**cheY, Chemotaxis protein CheY in Pseudomonas aeruginosa**

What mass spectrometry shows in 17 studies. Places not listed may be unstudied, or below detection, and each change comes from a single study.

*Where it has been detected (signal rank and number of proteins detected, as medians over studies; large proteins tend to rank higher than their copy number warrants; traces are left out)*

- cultured cells [rank 830 of 2700 (14 studies, middle half 510 to 1100)]
- cultured cells (Pseudomonas aeruginosa with Pseudomonas phage phiKZ) [rank 1100 of 3300 (1 study)]
- cultured cells (Pseudomonas aeruginosa with Pseudomonas phage WCHPA-P1) [rank 1700 of 3400 (1 study)]

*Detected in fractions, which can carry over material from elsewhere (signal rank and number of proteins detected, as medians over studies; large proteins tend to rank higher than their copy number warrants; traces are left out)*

- cultured cells, membranes [rank 270 of 3600 (1 study)]
- cultured cells, soluble fraction [rank 390 of 2200 (1 study)]

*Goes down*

- carbenicillin (4 h) vs untreated 4 h control, in Pseudomonas aeruginosa clinical isolate LESB58 grown in cation-adjusted Mueller-Hinton broth: 1.7x (n=4)
- nutrient-replete growth vs 48 h nitrogen starvation, in Pseudomonas aeruginosa UCBPP-PA14 cells in MOPS minimal medium: 1.7x (n=4)